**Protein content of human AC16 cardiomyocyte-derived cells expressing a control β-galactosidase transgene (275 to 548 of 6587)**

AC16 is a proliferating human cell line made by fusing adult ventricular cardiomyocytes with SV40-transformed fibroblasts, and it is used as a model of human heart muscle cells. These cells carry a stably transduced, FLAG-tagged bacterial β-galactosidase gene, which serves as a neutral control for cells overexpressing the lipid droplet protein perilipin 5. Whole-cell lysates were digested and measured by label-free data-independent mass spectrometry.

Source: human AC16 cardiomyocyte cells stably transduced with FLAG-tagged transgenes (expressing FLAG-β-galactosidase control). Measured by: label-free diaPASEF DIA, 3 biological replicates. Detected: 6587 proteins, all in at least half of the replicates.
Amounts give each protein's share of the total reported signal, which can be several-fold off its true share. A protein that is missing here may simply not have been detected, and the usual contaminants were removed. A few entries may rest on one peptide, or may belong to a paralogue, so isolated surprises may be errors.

Gene,Accession,Protein,Amount (%)
ARPC4,P59998,Actin-related protein 2/3 complex subunit 4,0.072
PSMC3,P17980,26S proteasome regulatory subunit 6A,0.072
FKBP10,Q96AY3,Peptidyl-prolyl cis-trans isomerase FKBP10,0.071
PFKP,Q01813,"ATP-dependent 6-phosphofructokinase, platelet type",0.071
RPN2,P04844,Dolichyl-diphosphooligosaccharide--protein glycosyltransferase subunit 2,0.071
PDIA4,P13667,Protein disulfide-isomerase A4,0.071
UBE2V1,Q13404,Ubiquitin-conjugating enzyme E2 variant 1,0.07
NACA,E9PAV3,"Nascent polypeptide-associated complex subunit alpha, muscle-specific form",0.07
NANS,Q9NR45,N-acetylneuraminate-9-phosphate synthase,0.069
PLIN3,O60664,Perilipin-3,0.069
TPT1,P13693,Translationally-controlled tumor protein,0.069
DDX6,P26196,Probable ATP-dependent RNA helicase DDX6,0.069
FUBP1,Q96AE4,Far upstream element-binding protein 1,0.068
EEF1B2,P24534,Elongation factor 1-beta,0.068
PLOD2,O00469,"Procollagen-lysine,2-oxoglutarate 5-dioxygenase 2",0.068
UBE2V2,Q15819,Ubiquitin-conjugating enzyme E2 variant 2,0.068
RPL24,P83731,Large ribosomal subunit protein eL24,0.067
SEC22B,O75396,Vesicle-trafficking protein SEC22b,0.067
PLEC,Q15149,Plectin,0.067
CAVIN1,Q6NZI2,Caveolae-associated protein 1,0.067
S100A11,P31949,Protein S100-A11,0.067
ACSL3,O95573,Fatty acid CoA ligase Acsl3,0.067
IMPDH2,P12268,Inosine-5'-monophosphate dehydrogenase 2,0.067
RPL28,P46779,Large ribosomal subunit protein eL28,0.067
ANXA6,P08133,Annexin A6,0.067
STOML2,Q9UJZ1,"Stomatin-like protein 2, mitochondrial",0.066
TPD52L2,O43399,Tumor protein D54,0.066
CDK1,P06493,Cyclin-dependent kinase 1,0.066
PPP2R1A,P30153,Serine/threonine-protein phosphatase 2A 65 kDa regulatory subunit A alpha isoform,0.066
TMED10,P49755,Transmembrane emp24 domain-containing protein 10,0.066
ATP5MG,O75964,"ATP synthase F(0) complex subunit g, mitochondrial",0.066
CSE1L,P55060,Exportin-2,0.065
MARCKS,P29966,Myristoylated alanine-rich C-kinase substrate,0.065
RPL34,P49207,Large ribosomal subunit protein eL34,0.065
TUBB3,Q13509,Tubulin beta-3 chain,0.065
SRM,P19623,Spermidine synthase,0.065
SNRPGP15,A8MWD9,Putative small nuclear ribonucleoprotein G-like protein 15,0.065
FLNB,O75369,Filamin-B,0.065
GMPS,P49915,GMP synthase [glutamine-hydrolyzing],0.064
SRSF4,Q08170,Serine/arginine-rich splicing factor 4,0.064
TMSB10,P63313,Thymosin beta-10,0.064
RAP1B,P61224,Ras-related protein Rap-1b,0.064
RPS26,P62854,Small ribosomal subunit protein eS26,0.063
CCT4,P50991,T-complex protein 1 subunit delta,0.063
DUT,P33316,"Deoxyuridine 5'-triphosphate nucleotidohydrolase, mitochondrial",0.063
HNRNPAB,Q99729,Heterogeneous nuclear ribonucleoprotein A/B,0.063
SSR4,P51571,Translocon-associated protein subunit delta,0.063
RPS3A,P61247,Small ribosomal subunit protein eS1,0.062
EIF6,P56537,Eukaryotic translation initiation factor 6,0.062
BSG,P35613,Basigin,0.062
EIF3A,Q14152,Eukaryotic translation initiation factor 3 subunit A,0.062
SRSF7,Q16629,Serine/arginine-rich splicing factor 7,0.062
ILF3,Q12906,Interleukin enhancer-binding factor 3,0.062
G6PD,P11413,Glucose-6-phosphate 1-dehydrogenase,0.062
DHX9,Q08211,ATP-dependent RNA helicase A,0.061
VCL,P18206,Vinculin,0.061
DYNC1H1,Q14204,Cytoplasmic dynein 1 heavy chain 1,0.061
TALDO1,P37837,Transaldolase,0.061
DDT,P30046,D-dopachrome decarboxylase,0.061
RUVBL1,Q9Y265,RuvB-like 1,0.06
SNRNP70,P08621,U1 small nuclear ribonucleoprotein 70 kDa,0.06
H3C15,Q71DI3,Histone H3.2,0.06
HNRNPR,O43390,Heterogeneous nuclear ribonucleoprotein R,0.06
EIF3J,O75822,Eukaryotic translation initiation factor 3 subunit J,0.06
SHMT2,P34897,"Serine hydroxymethyltransferase, mitochondrial",0.059
DDX3X,O00571,ATP-dependent RNA helicase DDX3X,0.058
PUF60,Q9UHX1,Poly(U)-binding-splicing factor PUF60,0.058
ATP1A1,P05023,Sodium/potassium-transporting ATPase subunit alpha-1,0.058
ST13,P50502,Hsc70-interacting protein,0.058
ATP5PB,P24539,"ATP synthase peripheral stalk subunit b, mitochondrial",0.058
EIF5A,P63241,Eukaryotic translation initiation factor 5A-1,0.058
HSPA4,P34932,Heat shock 70 kDa protein 4,0.057
SH3BGRL3,Q9H299,SH3 domain-binding glutamic acid-rich-like protein 3,0.057
EIF4H,Q15056,Eukaryotic translation initiation factor 4H,0.057
PSMA1,P25786,Proteasome subunit alpha type-1,0.057
ANP32A,P39687,Acidic leucine-rich nuclear phosphoprotein 32 family member A,0.057
SNRPB,P14678,Small nuclear ribonucleoprotein-associated proteins B and B',0.057
S100A6,P06703,Protein S100-A6,0.057
SEC61B,P60468,Protein transport protein Sec61 subunit beta,0.057
UBE2N,P61088,Ubiquitin-conjugating enzyme E2 N,0.056
UBE2D3,P61077,Ubiquitin-conjugating enzyme E2 D3,0.056
HPRT1,P00492,Hypoxanthine-guanine phosphoribosyltransferase,0.056
RBBP4,Q09028,Histone-binding protein RBBP4,0.056
SNRPE,P62304,Small nuclear ribonucleoprotein E,0.056
RPL18A,Q02543,Large ribosomal subunit protein eL20,0.056
RPL38,P63173,Large ribosomal subunit protein eL38,0.056
CAD,P27708,Multifunctional protein CAD,0.056
FDPS,P14324,Farnesyl pyrophosphate synthase,0.056
PGD,P52209,"6-phosphogluconate dehydrogenase, decarboxylating",0.055
PSMA7,O14818,Proteasome subunit alpha type-7,0.055
PSME1,Q06323,Proteasome activator complex subunit 1,0.055
UAP1,Q16222,UDP-N-acetylhexosamine pyrophosphorylase,0.055
CCT5,P48643,T-complex protein 1 subunit epsilon,0.054
RRM2,P31350,Ribonucleoside-diphosphate reductase subunit M2,0.054
COPA,P53621,Coatomer subunit alpha,0.054
AARS1,P49588,"Alanine--tRNA ligase, cytoplasmic",0.054
FKBP2,P26885,Peptidyl-prolyl cis-trans isomerase FKBP2,0.054
HNRNPA0,Q13151,Heterogeneous nuclear ribonucleoprotein A0,0.054
SNRPD2,P62316,Small nuclear ribonucleoprotein Sm D2,0.053
DARS1,P14868,"Aspartate--tRNA ligase, cytoplasmic",0.053
IMMT,Q16891,MICOS complex subunit MIC60,0.053
PRMT1,Q99873,Protein arginine N-methyltransferase 1,0.053
FKBP1A,P62942,Peptidyl-prolyl cis-trans isomerase FKBP1A,0.053
UBQLN1,Q9UMX0,Ubiquilin-1,0.052
RAD23B,P54727,UV excision repair protein RAD23 homolog B,0.052
SERBP1,Q8NC51,SERPINE1 mRNA-binding protein 1,0.052
HLA-C,P10321,"HLA class I histocompatibility antigen, C alpha chain",0.052
SSB,P05455,Lupus La protein,0.052
RPS15,P62841,Small ribosomal subunit protein uS19,0.052
NSDHL,Q15738,"Sterol-4-alpha-carboxylate 3-dehydrogenase, decarboxylating",0.052
PFN2,P35080,Profilin-2,0.052
PLD3,Q8IV08,5'-3' exonuclease PLD3,0.052
MAT2A,P31153,S-adenosylmethionine synthase isoform type-2,0.052
SEC61G,P60059,Protein transport protein Sec61 subunit gamma,0.051
U2AF2,P26368,Splicing factor U2AF 65 kDa subunit,0.051
EIF2S1,P05198,Eukaryotic translation initiation factor 2 subunit 1,0.051
HNRNPC,P07910,Heterogeneous nuclear ribonucleoproteins C1/C2,0.051
DSTN,P60981,Destrin,0.051
FARSA,Q9Y285,Phenylalanine--tRNA ligase alpha subunit,0.051
RAB2A,P61019,Ras-related protein Rab-2A,0.051
ACTA1,P68133,"Actin, alpha skeletal muscle",0.05
TXNDC5,Q8NBS9,Thioredoxin domain-containing protein 5,0.05
ESYT1,Q9BSJ8,Extended synaptotagmin-1,0.05
EIF3E,P60228,Eukaryotic translation initiation factor 3 subunit E,0.05
AK2,P54819,"Adenylate kinase 2, mitochondrial",0.05
SRSF3,P84103,Serine/arginine-rich splicing factor 3,0.05
TARS1,P26639,"Threonine--tRNA ligase 1, cytoplasmic",0.05
ACTR2,P61160,Actin-related protein 2,0.05
CAV1,Q03135,Caveolin-1,0.05
SND1,Q7KZF4,Staphylococcal nuclease domain-containing protein 1,0.05
HADHA,P40939,"Trifunctional enzyme subunit alpha, mitochondrial",0.049
KPNA2,P52292,Importin subunit alpha-1,0.049
TUBB4A,P04350,Tubulin beta-4A chain,0.049
SF3B3,Q15393,Splicing factor 3B subunit 3,0.049
PSMA4,P25789,Proteasome subunit alpha type-4,0.049
H1-3,P16402,Histone H1.3,0.049
GSN,P06396,Gelsolin,0.049
RTN4,Q9NQC3,Reticulon-4,0.049
EBP,Q15125,"3-beta-hydroxysteroid-Delta(8),Delta(7)-isomerase",0.048
SLC25A6,P12236,ADP/ATP translocase 3,0.048
PPP2CA,P67775,Serine/threonine-protein phosphatase 2A catalytic subunit alpha isoform,0.048
BCAP31,P51572,B-cell receptor-associated protein 31,0.048
RPL21,P46778,Large ribosomal subunit protein eL21,0.048
SEPTIN2,Q15019,Septin-2,0.048
ATIC,P31939,Bifunctional purine biosynthesis protein ATIC,0.048
ADRM1,Q16186,Proteasomal ubiquitin receptor ADRM1,0.048
TOMM40,O96008,Mitochondrial import receptor subunit TOM40 homolog,0.048
DPYSL2,Q16555,Dihydropyrimidinase-related protein 2,0.048
RCN1,Q15293,Reticulocalbin-1,0.048
FH,P07954,"Fumarate hydratase, mitochondrial",0.048
EIF4B,P23588,Eukaryotic translation initiation factor 4B,0.047
UFD1,Q92890,Ubiquitin recognition factor in ER-associated degradation protein 1,0.047
CBR1,P16152,Carbonyl reductase [NADPH] 1,0.047
APRT,P07741,Adenine phosphoribosyltransferase,0.047
MCM5,P33992,DNA replication licensing factor MCM5,0.047
PAICS,P22234,Bifunctional phosphoribosylaminoimidazole carboxylase/phosphoribosylaminoimidazole succinocarboxamide synthetase,0.047
RNH1,P13489,Ribonuclease inhibitor,0.047
SEPTIN7,Q16181,Septin-7,0.046
SLC16A3,O15427,Monocarboxylate transporter 4,0.046
UQCRFS1,P47985,"Cytochrome b-c1 complex subunit Rieske, mitochondrial",0.046
RPS17,P08708,Small ribosomal subunit protein eS17,0.046
EPPK1,P58107,Epiplakin,0.046
BUB3,O43684,Mitotic checkpoint protein BUB3,0.046
P4HA1,P13674,Prolyl 4-hydroxylase subunit alpha-1,0.046
SF3B2,Q13435,Splicing factor 3B subunit 2,0.045
CAND1,Q86VP6,Cullin-associated NEDD8-dissociated protein 1,0.045
ACADVL,P49748,"Very long-chain specific acyl-CoA dehydrogenase, mitochondrial",0.045
USP5,P45974,Ubiquitin carboxyl-terminal hydrolase 5,0.045
MT-CO2,P00403,Cytochrome c oxidase subunit 2,0.045
DDX17,Q92841,Probable ATP-dependent RNA helicase DDX17,0.045
EMD,P50402,Emerin,0.045
SDAD1,Q9NVU7,Protein SDA1 homolog,0.045
SERPINB6,P35237,Serpin B6,0.045
PSMB2,P49721,Proteasome subunit beta type-2,0.045
DLST,P36957,"Dihydrolipoyllysine-residue succinyltransferase component of 2-oxoglutarate dehydrogenase complex, mitochondrial",0.045
RAB10,P61026,Ras-related protein Rab-10,0.045
ATP2A2,P16615,Sarcoplasmic/endoplasmic reticulum calcium ATPase 2,0.045
YARS1,P54577,"Tyrosine--tRNA ligase, cytoplasmic",0.045
EHD1,Q9H4M9,EH domain-containing protein 1,0.044
VAT1,Q99536,Synaptic vesicle membrane protein VAT-1 homolog,0.044
ACAT2,Q9BWD1,"Acetyl-CoA acetyltransferase, cytosolic",0.044
HSPH1,Q92598,Heat shock protein 105 kDa,0.044
MTHFD1,P11586,"C-1-tetrahydrofolate synthase, cytoplasmic",0.044
SCP2,P22307,Sterol carrier protein 2,0.044
MAPRE1,Q15691,Microtubule-associated protein RP/EB family member 1,0.044
IPO5,O00410,Importin-5,0.044
UGDH,O60701,UDP-glucose 6-dehydrogenase,0.044
CSNK2A1,P68400,Casein kinase II subunit alpha,0.044
RAC1,P63000,Ras-related C3 botulinum toxin substrate 1,0.044
PSMC2,P35998,26S proteasome regulatory subunit 7,0.044
HDLBP,Q00341,Vigilin,0.043
EIF3B,P55884,Eukaryotic translation initiation factor 3 subunit B,0.043
SSRP1,Q08945,FACT complex subunit SSRP1,0.043
IPO7,O95373,Importin-7,0.043
PARP1,P09874,Poly [ADP-ribose] polymerase 1,0.043
PSMB6,P28072,Proteasome subunit beta type-6,0.043
PSMA5,P28066,Proteasome subunit alpha type-5,0.043
TUBA4A,P68366,Tubulin alpha-4A chain,0.043
RBM8A,Q9Y5S9,RNA-binding protein 8A,0.043
MAGOH,P61326,Protein mago nashi homolog,0.043
EIF4G1,Q04637,Eukaryotic translation initiation factor 4 gamma 1,0.043
AP2A1,O95782,AP-2 complex subunit alpha-1,0.042
G3BP1,Q13283,Ras GTPase-activating protein-binding protein 1,0.042
EIF4A3,P38919,Eukaryotic initiation factor 4A-III,0.042
EIF3M,Q7L2H7,Eukaryotic translation initiation factor 3 subunit M,0.042
GRPEL1,Q9HAV7,"GrpE protein homolog 1, mitochondrial",0.042
HK1,P19367,Hexokinase-1,0.042
SLC25A11,Q02978,Mitochondrial 2-oxoglutarate/malate carrier protein,0.042
CRKL,P46109,Crk-like protein,0.042
ZYX,Q15942,Zyxin,0.042
MAPK1,P28482,Mitogen-activated protein kinase 1,0.042
RARS1,P54136,"Arginine--tRNA ligase, cytoplasmic",0.042
PSMA6,P60900,Proteasome subunit alpha type-6,0.041
ILF2,Q12905,Interleukin enhancer-binding factor 2,0.041
HYOU1,Q9Y4L1,Hypoxia up-regulated protein 1,0.041
PSMD2,Q13200,26S proteasome non-ATPase regulatory subunit 2,0.041
HNRNPL,P14866,Heterogeneous nuclear ribonucleoprotein L,0.041
HMGCS1,Q01581,"Hydroxymethylglutaryl-CoA synthase, cytoplasmic",0.041
SARS1,P49591,"Serine--tRNA ligase, cytoplasmic",0.041
ALYREF,Q86V81,THO complex subunit 4,0.041
GARS1,P41250,Glycine--tRNA ligase,0.041
HADHB,P55084,"Trifunctional enzyme subunit beta, mitochondrial",0.041
CLTA,P09496,Clathrin light chain A,0.041
TFRC,P02786,Transferrin receptor protein 1,0.041
ACTB,P60709,"Actin, cytoplasmic 1",0.041
STAT1,P42224,Signal transducer and activator of transcription 1-alpha/beta,0.041
IDH2,P48735,"Isocitrate dehydrogenase [NADP], mitochondrial",0.041
MPDU1,O75352,Mannose-P-dolichol utilization defect 1 protein,0.041
DLD,P09622,"Dihydrolipoyl dehydrogenase, mitochondrial",0.041
PAFAH1B2,P68402,Platelet-activating factor acetylhydrolase IB subunit alpha2,0.04
CYB5B,O43169,Cytochrome b5 type B,0.04
MCM7,P33993,DNA replication licensing factor MCM7,0.04
CYCS,P99999,Cytochrome c,0.04
APMAP,Q9HDC9,Adipocyte plasma membrane-associated protein,0.04
ATP5F1C,P36542,"ATP synthase F(1) complex subunit gamma, mitochondrial",0.04
PAFAH1B1,P43034,Platelet-activating factor acetylhydrolase IB subunit beta,0.04
ACTR1A,P61163,Alpha-centractin,0.04
RCC2,Q9P258,Protein RCC2,0.04
CSRP1,P21291,Cysteine and glycine-rich protein 1,0.04
TRAP1,Q12931,"Heat shock protein 75 kDa, mitochondrial",0.039
RPL36A,P83881,Large ribosomal subunit protein eL42,0.039
GGH,Q92820,Gamma-glutamyl hydrolase,0.039
TIMM13,Q9Y5L4,Mitochondrial import inner membrane translocase subunit Tim13,0.039
RPL30,P62888,Large ribosomal subunit protein eL30,0.039
FEN1,P39748,Flap endonuclease 1,0.039
EIF3D,O15371,Eukaryotic translation initiation factor 3 subunit D,0.039
NAPA,P54920,Alpha-soluble NSF attachment protein,0.039
PSMD11,O00231,26S proteasome non-ATPase regulatory subunit 11,0.039
CAPNS1,P04632,Calpain small subunit 1,0.039
TXNRD1,Q16881,"Thioredoxin reductase 1, cytoplasmic",0.039
PCMT1,P22061,Protein-L-isoaspartate(D-aspartate) O-methyltransferase,0.039
LMNB2,Q03252,Lamin-B2,0.039
NASP,P49321,Nuclear autoantigenic sperm protein,0.039
RECQL,P46063,ATP-dependent DNA helicase Q1,0.038
SF3A3,Q12874,Splicing factor 3A subunit 3,0.038
GNB1,P62873,Guanine nucleotide-binding protein G(I)/G(S)/G(T) subunit beta-1,0.038
FTL,P02792,Ferritin light chain,0.038
RAB21,Q9UL25,Ras-related protein Rab-21,0.038
ATP5F1D,P30049,"ATP synthase F(1) complex subunit delta, mitochondrial",0.038
IARS1,P41252,"Isoleucine--tRNA ligase, cytoplasmic",0.038
IDH1,O75874,Isocitrate dehydrogenase [NADP] cytoplasmic,0.038
NUDT5,Q9UKK9,ADP-sugar pyrophosphatase,0.038
TMEM109,Q9BVC6,Voltage-gated monoatomic cation channel TMEM109,0.038
CD63,P08962,CD63 antigen,0.038
TECR,Q9NZ01,Very-long-chain enoyl-CoA reductase,0.038
DHCR24,Q15392,Delta(24)-sterol reductase,0.038
UBE2C,O00762,Ubiquitin-conjugating enzyme E2 C,0.038
PSIP1,O75475,PC4 and SFRS1-interacting protein,0.038
SDHA,P31040,"Succinate dehydrogenase [ubiquinone] flavoprotein subunit, mitochondrial",0.038
VPS26A,O75436,Vacuolar protein sorting-associated protein 26A,0.038
DEK,P35659,Protein DEK,0.038
LRPPRC,P42704,"Leucine-rich PPR motif-containing protein, mitochondrial",0.037
UQCRC1,P31930,"Cytochrome b-c1 complex subunit 1, mitochondrial",0.037
SF1,Q15637,Splicing factor 1,0.037